**Secreted proteins of Staphylococcus aureus USA300 LAC: stationary phase at 16 hours versus 3 hours (1 to 265 of 531)**

Culture supernatants of strain USA300 LAC grown in tryptic soy broth were compared between 3 hours of growth and 16 hours, in stationary phase. Proteins were quantified by data-independent acquisition mass spectrometry. Supernatants of older cultures contain both secreted virulence factors and cytoplasmic proteins released as cells lyse.

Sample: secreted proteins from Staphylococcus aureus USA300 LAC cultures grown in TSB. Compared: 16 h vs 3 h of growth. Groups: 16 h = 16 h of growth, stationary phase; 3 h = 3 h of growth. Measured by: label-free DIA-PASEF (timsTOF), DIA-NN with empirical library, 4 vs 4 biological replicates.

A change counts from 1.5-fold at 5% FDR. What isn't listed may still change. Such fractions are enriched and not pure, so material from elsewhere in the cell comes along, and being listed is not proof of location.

Of 1120 proteins compared, 260 were higher and 271 lower in “16 h” than in “3 h”.

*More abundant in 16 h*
symbol,protein name,fold change,replicates agreeing,q
splC,Serine protease SplC,16-fold,4/4,1e-05
SAUSA300_2315,Uncharacterized lipoprotein SAUSA300_2315,16-fold,4/4,0.0001
hsdR,Type I restriction enzyme endonuclease subunit,13-fold,2/2,7e-05
gltA,Citrate synthase,13-fold,4/4,8e-06
lip,triacylglycerol lipase,13-fold,4/4,1e-05
SAUSA300_2132,UPF0457 protein SAUSA300_2132,11-fold,4/4,1e-05
thiM,Hydroxyethylthiazole kinase,10-fold,4/4,0.001
SAUSA300_0638,phosphoenolpyruvate--glycerone phosphotransferase,10-fold,4/4,0.0002
SAUSA300_0636,"Dihydroxyacetone kinase, DhaK subunit",9.9-fold,4/4,8e-05
SAUSA300_0916,Putative phosphoesterase SAUSA300_0916,9.6-fold,4/4,2e-05
SAUSA300_0385,General stress protein 17M-like domain-containing protein,9.3-fold,4/4,2e-05
rocD,Ornithine aminotransferase,9-fold,4/4,2e-05
SAUSA300_0786,Organic hydroperoxide resistance protein-like,8.7-fold,4/4,8e-05
pckA,Phosphoenolpyruvate carboxykinase (ATP),8.4-fold,4/4,0.0004
hutG,Formimidoylglutamase,8.2-fold,4/4,7e-05
ndk,Nucleoside diphosphate kinase,7.8-fold,4/4,3e-05
splA,Serine protease SplA,7.8-fold,4/4,3e-05
aldA,Putative aldehyde dehydrogenase AldA,7.8-fold,4/4,4e-05
gpmA,"2,3-bisphosphoglycerate-dependent phosphoglycerate mutase",7.6-fold,4/4,2e-05
SAUSA300_2144,Alkaline shock response membrane anchor protein AmaP,7.4-fold,4/4,0.0001
splF,Serine protease SplF,6.9-fold,4/4,0.005
psmA4,Phenol-soluble modulin alpha 4 peptide,6.8-fold,4/4,0.0002
SAUSA300_1856,DJ-1/PfpI domain-containing protein,6.7-fold,4/4,0.0001
SAUSA300_1698,YtxH domain-containing protein,6.6-fold,4/4,2e-05
gudB,Glutamate dehydrogenase,6.6-fold,4/4,1e-05
SAUSA300_2148,Alpha/beta hydrolase,6.5-fold,4/4,1e-05
SAUSA300_0129,Diacetyl reductase [(S)-acetoin forming],6.4-fold,4/4,4e-05
SAUSA300_0816,UPF0337 protein SAUSA300_0816,6.3-fold,4/4,0.0001
SAUSA300_1759,DUF4888 domain-containing protein,6.2-fold,4/4,0.0003
SAUSA300_0172,Uncharacterized protein,6-fold,4/4,3e-05
rocF,Arginase,5.6-fold,4/4,5e-05
splB,Serine protease SplB,5.5-fold,4/4,5e-05
ftsL,Cell division protein FtsL,5.5-fold,4/4,0.0003
SAUSA300_1976,Probable succinyl-diaminopimelate desuccinylase,5.4-fold,4/4,0.0001
SAUSA300_2460,Acetyltransferase family protein,5.4-fold,4/4,4e-05
folD,Bifunctional protein FolD,5.4-fold,4/4,3e-05
ebpS,Elastin-binding protein EbpS,5.3-fold,4/4,3e-05
hlgA,Gamma-hemolysin component A,4.9-fold,4/4,0.0003
scdA,Iron-sulfur cluster repair protein ScdA,4.9-fold,4/4,3e-05
SAUSA300_2518,Uncharacterized hydrolase SAUSA300_2518,4.9-fold,4/4,0.0001
clpL,ATP-dependent Clp protease ATP-binding subunit ClpL,4.7-fold,4/4,3e-05
opuCc,Glycine betaine/carnitine/choline ABC transporter,4.7-fold,4/4,8e-05
SAUSA300_1684,Maebl,4.6-fold,4/4,0.009
fhs,Formate--tetrahydrofolate ligase,4.6-fold,4/4,3e-05
SAUSA300_0982,DUF697 domain-containing protein,4.5-fold,4/4,2e-05
SAUSA300_1787,HIT family protein,4.4-fold,4/4,8e-05
SAUSA300_2097,NAD(P)-binding domain-containing protein,4.3-fold,4/4,4e-05
SAUSA300_0618,"ABC transporter, substrate-binding protein",4.3-fold,4/4,8e-05
SAUSA300_2626,DinB-like domain-containing protein,4.2-fold,4/4,0.001
SAUSA300_1652,UspA domain-containing protein,4.2-fold,4/4,0.001
SAUSA300_1909,Thioredoxin family protein,4.2-fold,4/4,0.0001
purC,Phosphoribosylaminoimidazole-succinocarboxamide synthase,4.1-fold,4/4,3e-05
rpmF,Large ribosomal subunit protein bL32,4.1-fold,4/4,0.0008
hutI,Imidazolonepropionase,4.1-fold,4/4,0.003
purQ,Phosphoribosylformylglycinamidine synthase subunit PurQ,4-fold,4/4,6e-05
SAUSA300_1258,Tautomerase,4-fold,4/4,0.0009
rocA,1-pyrroline-5-carboxylate dehydrogenase,3.9-fold,4/4,0.002
SAUSA300_1070,"Acetyltransferase, GNAT family",3.9-fold,4/4,0.0003
SAUSA300_2275,"Oxidoreductase, short chain dehydrogenase/reductase family",3.9-fold,4/4,0.0002
rpsG,Small ribosomal subunit protein uS7,3.8-fold,4/4,7e-05
SAUSA300_1739,Excalibur calcium-binding domain-containing protein,3.8-fold,4/4,0.001
SAUSA300_2112,YbbR-like domain-containing protein,3.8-fold,4/4,0.0002
SAUSA300_1740,DUF4352 domain-containing protein,3.8-fold,4/4,0.0003
SAUSA300_2418,Carboxymuconolactone decarboxylase-like domain-containing protein,3.7-fold,4/4,0.0002
SAUSA300_1215,Uncharacterized protein,3.7-fold,3/3,0.005
splD,Serine protease SplD,3.7-fold,4/4,0.0003
msrB,Peptide methionine sulfoxide reductase MsrB,3.7-fold,4/4,0.0007
plc,1-phosphatidylinositol phosphodiesterase,3.6-fold,4/4,0.0003
SAUSA300_1656,Putative universal stress protein SAUSA300_1656,3.6-fold,4/4,0.002
SAUSA300_2485,Methylated-DNA--protein-cysteine methyltransferase,3.6-fold,4/4,0.003
SAUSA300_0485,Cell-division initiation protein,3.5-fold,4/4,0.0004
SAUSA300_0293,TIGR01741 family protein,3.5-fold,4/4,0.005
spxA,Global transcriptional regulator Spx,3.5-fold,4/4,0.0005
psmA1,Phenol-soluble modulin alpha 1 peptide,3.5-fold,4/4,0.007
sucD,Succinate--CoA ligase [ADP-forming] subunit alpha,3.3-fold,4/4,0.002
SAUSA300_0535,Putative pyridoxal phosphate-dependent acyltransferase,3.3-fold,4/4,0.0004
argR,Arginine repressor,3.3-fold,4/4,0.0003
spoVG,Putative septation protein SpoVG,3.3-fold,4/4,0.0001
hpf,Ribosome hibernation promotion factor,3.3-fold,4/4,0.002
SAUSA300_1203,DNA-binding protein,3.3-fold,4/4,0.0003
sarR,HTH-type transcriptional regulator SarR,3.3-fold,4/4,0.003
ribH,"6,7-dimethyl-8-ribityllumazine synthase",3.3-fold,4/4,0.0006
SAUSA300_1574,UPF0297 protein SAUSA300_1574,3.2-fold,4/4,0.009
SAUSA300_2403,Putative lipoprotein,3.2-fold,4/4,0.0006
ctpA,Probable CtpA-like serine protease,3.2-fold,4/4,0.0001
pgcA,Phosphoglucomutase,3.2-fold,4/4,0.0002
purS,Phosphoribosylformylglycinamidine synthase subunit PurS,3.2-fold,4/4,0.002
SAUSA300_1691,Glutamyl-aminopeptidase,3.1-fold,4/4,0.0002
SAUSA300_0637,phosphoenolpyruvate--glycerone phosphotransferase,3.1-fold,4/4,0.0005
SAUSA300_1058,Alpha-hemolysin,3.1-fold,4/4,0.0002
asp23,Alkaline shock protein 23,3.1-fold,4/4,0.02
SAUSA300_1582,UPF0337 protein SAUSA300_1582,3.1-fold,4/4,0.0006
SAUSA300_2422,Uncharacterized oxidoreductase SAUSA300_2422,3.1-fold,4/4,0.002
ureE,Urease accessory protein UreE,3.1-fold,4/4,0.0002
rpsM,Small ribosomal subunit protein uS13,3-fold,4/4,0.0008
SAUSA300_1478,Putative lipoprotein,3-fold,4/4,0.001
gpsB,Cell cycle protein GpsB,3-fold,4/4,0.008
modA,"Molybdenum ABC transporter, molybdenum-binding protein ModA",3-fold,4/4,0.0002
SAUSA300_2563,Putative transcriptional regulator,3-fold,4/4,0.004
SAUSA300_0767,Uncharacterized protein,2.9-fold,4/4,0.002
glpQ,Glycerophosphoryl diester phosphodiesterase,2.9-fold,4/4,0.001
mreC,Cell shape-determining protein MreC,2.9-fold,4/4,0.002
purA,Adenylosuccinate synthetase,2.9-fold,4/4,0.0007
SAUSA300_0825,Probable nitronate monooxygenase,2.9-fold,4/4,0.01
odhA,2-oxoglutarate dehydrogenase E1 component,2.9-fold,4/4,0.02
SAUSA300_2378,Uncharacterized protein,2.9-fold,4/4,0.0002
SAUSA300_2492,Acetyltransferase,2.8-fold,4/4,0.03
sdhB,succinate dehydrogenase,2.8-fold,4/4,0.02
SAUSA300_1299,TelA-like protein SAUSA300_1299,2.8-fold,4/4,0.0008
SAUSA300_1914,GntR family regulatory protein,2.8-fold,4/4,0.01
deoC,Deoxyribose-phosphate aldolase,2.7-fold,4/4,0.0002
fumC,Fumarate hydratase class II,2.7-fold,4/4,0.001
SAUSA300_2461,Glyoxalase family protein,2.7-fold,4/4,0.002
odhB,Dihydrolipoyllysine-residue succinyltransferase component of 2-oxoglutarate dehydrogenase complex,2.7-fold,4/4,0.005
SAUSA300_1344,Putative DNA replication protein DnaD,2.7-fold,3/3,0.04
pdp,Pyrimidine-nucleoside phosphorylase,2.7-fold,4/4,0.001
prsA,Foldase protein PrsA,2.6-fold,4/4,0.0003
SAUSA300_2447,DUF2188 domain-containing protein,2.6-fold,4/4,0.0005
SAUSA300_1988,Delta-hemolysin,2.6-fold,4/4,0.01

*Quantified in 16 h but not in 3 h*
gene,name,replicates detected
SAUSA300_0225,Probable acetyl-CoA acyltransferase,4/4
SAUSA300_0880,L-threonylcarbamoyladenylate synthase,4/4
tenA,Aminopyrimidine aminohydrolase,4/4
lacB,Galactose-6-phosphate isomerase subunit LacB,4/4
SAUSA300_0331,Uncharacterized protein,4/4
lacA,Galactose-6-phosphate isomerase subunit LacA,4/4
rbsD,D-ribose pyranase,4/4
lacF,PTS system lactose-specific EIIA component,4/4
malR,Maltose operon transcriptional repressor,4/4

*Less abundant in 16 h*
gene,protein name,fold change,replicates agreeing,q
SAUSA300_1932,Conserved hypothetical phage protein,35-fold,2/2,2e-05
rplY,Large ribosomal subunit protein bL25,19-fold,4/4,9e-05
SAUSA300_1716,FAD-dependent urate hydroxylase HpyO/Asp monooxygenase CreE-like FAD/NAD(P)-binding domain-containing protein,18-fold,3/3,1e-05
SAUSA300_0681,Uncharacterized protein,16-fold,4/4,1e-05
SAUSA300_0777,Cold shock protein CspA,14-fold,2/2,0.003
SAUSA300_1031,Heme ABC transporter permease,12-fold,3/3,0.0002
SAUSA300_1968,Putative phage transcriptional regulator,11-fold,3/3,2e-05
ssaA,Secretory antigen SsaA,11-fold,4/4,1e-05
SAUSA300_0408,Putative surface protein,10-fold,4/4,3e-05
sbi,Immunoglobulin-binding protein Sbi,10-fold,4/4,8e-06
SAUSA300_2125,Iron-sulfur cluster carrier protein,10-fold,3/3,3e-05
cdr,Coenzyme A disulfide reductase,9.7-fold,2/2,0.002
SAUSA300_1960,Putative phage-related DNA recombination protein,9.6-fold,4/4,2e-05
SAUSA300_1934,"Phi77 ORF020-like protein, phage major tail protein",9.4-fold,2/2,4e-05
SAUSA300_0807,Pathogenicity island protein,9.2-fold,4/4,1e-05
SAUSA300_1938,"Phi77 ORF006-like protein, putative capsid protein",8.8-fold,4/4,1e-05
SAUSA300_0844,Type II NADH:quinone oxidoreductase,8.2-fold,4/4,3e-05
hysA,Hyaluronate lyase,8.2-fold,4/4,4e-05
SAUSA300_2482,Uncharacterized protein,8-fold,4/4,6e-05
SAUSA300_0775,Extracellular matrix and plasma binding protein,7.9-fold,4/4,0.0002
typA,Large ribosomal subunit assembly factor BipA,7.8-fold,3/3,1e-05
rpoB,DNA-directed RNA polymerase subunit beta,7.8-fold,4/4,1e-05
atpA,ATP synthase subunit alpha,7.5-fold,4/4,2e-05
SAUSA300_0912,Enoyl-[acyl-carrier-protein] reductase [NADPH],7.5-fold,4/4,2e-05
SAUSA300_1285,"ABC transporter, ATP-binding protein",7.5-fold,4/4,1e-05
fnbB,Fibronectin-binding protein B,7.4-fold,4/4,2e-05
sceD,Probable transglycosylase SceD,7.4-fold,4/4,4e-05
SAUSA300_1119,Uncharacterized protein SAUSA300_1119,7.2-fold,3/3,2e-05
fnbA,Fibronectin-binding protein A,6.5-fold,4/4,2e-05
xpt,Xanthine phosphoribosyltransferase,6.5-fold,4/4,1e-05
SAUSA300_0177,Acyl-CoA dehydrogenase,6.1-fold,4/4,2e-05
SAUSA300_1797,Uncharacterized protein,5.9-fold,3/3,0.0004
cspA,Cold shock protein CspA,5.7-fold,2/2,0.02
SAUSA300_0100,Uncharacterized lipoprotein SAUSA300_0100,5.5-fold,4/4,0.0007
dnaN,Beta sliding clamp,5.3-fold,4/4,0.0002
coa,Staphylocoagulase,5.2-fold,4/4,3e-05
lytM,Glycyl-glycine endopeptidase LytM,5.2-fold,4/4,6e-05
asnS,Asparagine--tRNA ligase,5.2-fold,4/4,0.0006
SAUSA300_1491,Proline dipeptidase,5.1-fold,4/4,0.01
seq,Staphylococcal enterotoxin Q,5.1-fold,4/4,0.009
SAUSA300_1942,Conserved hypothetical phage protein,5-fold,4/4,0.0001
pyrH,Uridylate kinase,5-fold,4/4,4e-05
SAUSA300_0822,Iron-sulfur cluster assembly SufBD family protein SAUSA300_0822,5-fold,4/4,0.0002
pdhB,Pyruvate dehydrogenase E1 component subunit beta,4.9-fold,4/4,5e-05
SAUSA300_1937,Phi77 ORF045-like protein,4.9-fold,4/4,3e-05
SAUSA300_1966,"Phi77 ORF014-like protein, phage anti-repressor protein",4.9-fold,4/4,4e-05
proS,Proline--tRNA ligase,4.8-fold,4/4,6e-05
SAUSA300_1020,Glycerophosphoryl diester phosphodiesterase family protein,4.8-fold,2/2,0.003
rpoA,DNA-directed RNA polymerase subunit alpha,4.8-fold,4/4,0.0002
SAUSA300_0769,Putative lipoprotein,4.7-fold,4/4,0.0006
carB,Carbamoyl phosphate synthase large chain,4.7-fold,4/4,0.0002
SAUSA300_0401,Exotoxin,4.7-fold,4/4,9e-05
rplM,Large ribosomal subunit protein uL13,4.7-fold,4/4,0.0001
SAUSA300_2251,"6-phosphogluconate dehydrogenase, decarboxylating",4.6-fold,2/2,0.0006
sufD,FeS assembly protein SufD,4.5-fold,4/4,3e-05
SAUSA300_0277,Putative staphyloxanthin biosynthesis protein,4.5-fold,4/4,0.0008
mnmA,tRNA-specific 2-thiouridylase MnmA,4.5-fold,2/2,0.006
murC,UDP-N-acetylmuramate--L-alanine ligase,4.4-fold,3/3,0.0002
SAUSA300_1964,Conserved hypothetical phage protein,4.3-fold,2/2,0.009
ychF,Ribosome-binding ATPase YchF,4.3-fold,4/4,3e-05
SAUSA300_0995,Dihydrolipoamide acetyltransferase component of pyruvate dehydrogenase complex,4.3-fold,4/4,5e-05
SAUSA300_1808,"Amino acid ABC transporter, permease/substrate-binding protein",4.2-fold,4/4,0.001
aur,Neutral metalloproteinase,4.2-fold,4/4,0.0003
clpX,ATP-dependent Clp protease ATP-binding subunit ClpX,4.1-fold,4/4,2e-05
SAUSA300_0251,Putative teichoic acid biosynthesis protein,4.1-fold,2/2,0.0006
trmFO,Methylenetetrahydrofolate--tRNA-(uracil-5-)-methyltransferase TrmFO,4.1-fold,3/3,0.0006
floA,Flotillin-like protein FloA,4-fold,4/4,6e-05
SAUSA300_0101,Uncharacterized lipoprotein SAUSA300_0101,3.9-fold,3/3,0.002
fusA,Elongation factor G,3.9-fold,4/4,0.0004
lpdA,Dihydrolipoyl dehydrogenase,3.9-fold,4/4,0.01
SAUSA300_0717,ribonucleoside-diphosphate reductase,3.8-fold,4/4,0.0006
SAUSA300_2296,Esterase-like protein,3.8-fold,2/2,0.01
rpoC,DNA-directed RNA polymerase subunit beta',3.8-fold,4/4,0.003
SAUSA300_2436,Putative cell wall surface anchor family protein,3.8-fold,4/4,0.0001
sek,Staphylococcal enterotoxin K,3.8-fold,4/4,0.007
SAUSA300_0812,Phage capsid protein,3.6-fold,4/4,4e-05
tarJ,Ribulose-5-phosphate reductase,3.6-fold,2/2,0.01
yajC,"Preprotein translocase, YajC subunit",3.5-fold,4/4,0.0002
SAUSA300_1805,Putative tRNA (cytidine(34)-2'-O)-methyltransferase,3.5-fold,2/2,0.02
rnj1,Ribonuclease J 1,3.5-fold,2/2,0.01
SAUSA300_1926,Phi77 ORF044-like protein,3.5-fold,2/2,0.02
recA,Protein RecA,3.5-fold,4/4,0.0002
rplF,Large ribosomal subunit protein uL6,3.4-fold,4/4,0.005
murD,UDP-N-acetylmuramoylalanine--D-glutamate ligase,3.4-fold,4/4,0.003
SAUSA300_0382,L-cystine uptake protein TcyP,3.4-fold,2/2,0.01
metK,S-adenosylmethionine synthase,3.4-fold,4/4,0.0002
SAUSA300_1464,Dihydrolipoamide acetyltransferase component of pyruvate dehydrogenase complex,3.4-fold,3/3,0.0006
ddl,D-alanine--D-alanine ligase,3.4-fold,3/3,0.0006
mecA,Penicillin-binding protein 2,3.4-fold,4/4,0.0002
pnp,Polyribonucleotide nucleotidyltransferase,3.4-fold,4/4,0.005
murQ,N-acetylmuramic acid 6-phosphate etherase,3.3-fold,4/4,0.005
gatD,Lipid II isoglutaminyl synthase (glutamine-hydrolyzing) subunit GatD,3.3-fold,2/2,0.005
polA,DNA polymerase I,3.3-fold,2/2,0.002
SAUSA300_0773,Putative staphylocoagulase,3.2-fold,4/4,0.0002
ileS,Isoleucine--tRNA ligase,3.2-fold,4/4,0.01
SAUSA300_0274,Uncharacterized protein,3.2-fold,4/4,0.0003
SAUSA300_0716,Ribonucleoside-diphosphate reductase,3.2-fold,4/4,0.0003
ptsI,Phosphoenolpyruvate-protein phosphotransferase,3.2-fold,4/4,0.002
sdrE,Serine-aspartate repeat-containing protein E,3.2-fold,4/4,0.0004
ftsA,Cell division protein FtsA,3.1-fold,4/4,0.0005
parC,DNA topoisomerase 4 subunit A,3.1-fold,2/2,0.02
SAUSA300_1793,Calcineurin-like phosphoesterase domain-containing protein,3.1-fold,2/2,0.006
hsdM,site-specific DNA-methyltransferase (adenine-specific),3.1-fold,3/3,0.0005
SAUSA300_2299,"Multidrug resistance protein A, drug resistance transporter",3.1-fold,4/4,0.004
pheT,Phenylalanine--tRNA ligase beta subunit,3.1-fold,3/3,0.001
ftsZ,Cell division protein FtsZ,3.1-fold,4/4,0.0001
rpsS,Small ribosomal subunit protein uS19,3.1-fold,4/4,0.02
SAUSA300_1950,Conserved hypothetical phage protein,3.1-fold,3/3,0.004
SAUSA300_0252,"Glycosyl transferase, group 2 family protein",3-fold,2/2,0.004
trxB,Thioredoxin reductase,3-fold,4/4,0.004
SAUSA300_2578,Putative phage infection protein,3-fold,4/4,0.0001
mqo,Probable malate:quinone oxidoreductase,3-fold,4/4,0.003
pyrG,CTP synthase,3-fold,4/4,0.002
murB,UDP-N-acetylenolpyruvoylglucosamine reductase,2.9-fold,4/4,0.0006
ligA,DNA ligase,2.9-fold,4/4,0.0006
secA1,Protein translocase subunit SecA 1,2.9-fold,4/4,0.002
SAUSA300_0247,Putative teichoic acid biosynthesis protein B,2.9-fold,2/2,0.006
tdk,Thymidine kinase,2.9-fold,4/4,0.007
sraP,Serine-rich adhesin for platelets,2.9-fold,4/4,0.003

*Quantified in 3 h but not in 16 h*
symbol,protein,replicates detected
qoxB,Probable quinol oxidase subunit 1,4/4
SAUSA300_0402,Exotoxin,4/4
SAUSA300_1961,PhiPVL ORF41-like protein,4/4
SAUSA300_2503,Secretory antigen SsaA,4/4
SAUSA300_1944,"Phi77 ORF026-like protein, putative phage transcriptional activator",4/4
saeR,Response regulator SaeR,4/4
uppP,Undecaprenyl-diphosphatase,4/4
agrA,Accessory gene regulator protein A,4/4
SAUSA300_1081,Purine nucleoside phosphorylase,4/4
SAUSA300_0913,Putative membrane protein,4/4
SAUSA300_0780,"Orthopoxovirus protein, PF05708 family",4/4
der,GTPase Der,4/4
SAUSA300_1536,Threonylcarbamoyladenosine tRNA methylthiotransferase MtaB,4/4
SAUSA300_1369,Pyridine nucleotide-disulfide oxidoreductase,4/4
prfC,Peptide chain release factor 3,4/4
SAUSA300_0591,"Acetyltransferase, GNAT family",4/4
rumA,"RNA methyltransferase, TrmA family",4/4
SAUSA300_1952,PhiPV083 ORF027-like protein,4/4

Many of the increases are cytoplasmic metabolic enzymes, such as citrate synthase, ornithine aminotransferase, phosphoenolpyruvate carboxykinase, glutamate dehydrogenase and dihydroxyacetone kinase, alongside Spl proteases and lipase. This points to greater release of cell contents in stationary phase. Because values are relative within each sample, that influx can make genuinely secreted proteins look lower. Surface and immune-evasion proteins (Sbi, SsaA, fibronectin-binding proteins A and B) and prophage proteins fall.